ZEAMMB73_Zm00001d020342 – Elongation factor 2 in Zea mays

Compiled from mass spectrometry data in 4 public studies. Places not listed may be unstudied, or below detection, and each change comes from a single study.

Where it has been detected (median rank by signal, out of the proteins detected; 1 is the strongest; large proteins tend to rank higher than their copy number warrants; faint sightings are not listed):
* leaf; #120 of 1200 (1 study)
* embryo; #360 of 1700 (1 study)
* callus; #500 of 1400 (1 study)

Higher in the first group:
* leaves of drought-sensitive popcorn inbred line L61 (Zea mays var. everta); water stress vs well-watered: quantified only in sensitive stressed (n=3)
* roots of popcorn maize seedlings of the osmotic-sensitive inbred line 1877-3; PEG osmotic stress vs control in sensitive line: quantified only in Sensitive PEG (n=3)

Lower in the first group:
* leaves of popcorn maize seedlings of the osmotic-sensitive inbred line 1877-3; PEG osmotic stress vs control in sensitive line: quantified only in Sensitive control (n=3)
* roots of popcorn inbred line L80 (low nitrogen use efficiency) at V6 stage; low nitrogen (10% N) vs high nitrogen (100% N): quantified only in L80 high N (n=3)